== Danio rerio ATP-dependent RNA helicase SUPV3L1, mitochondrial (supv3l1) ==

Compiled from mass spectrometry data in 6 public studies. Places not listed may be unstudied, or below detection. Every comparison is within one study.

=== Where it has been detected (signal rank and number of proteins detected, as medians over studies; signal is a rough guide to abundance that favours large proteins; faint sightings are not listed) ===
retina: rank 610 of 1300 (1 study)
sperm: rank 1300 of 4700 (1 study)
embryo: rank 1600 of 3800 (1 study)
ventricle: rank 2400 of 5000 (1 study)
larval trunk: rank 2600 of 5700 (1 study)
atrium: rank 3000 of 5300 (1 study)

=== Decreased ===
day 18 (early stationary phase) vs day 7 (mid-exponential phase) — zebrafish PAC2 embryonic cell line cultured cells — 1.6x (n=3)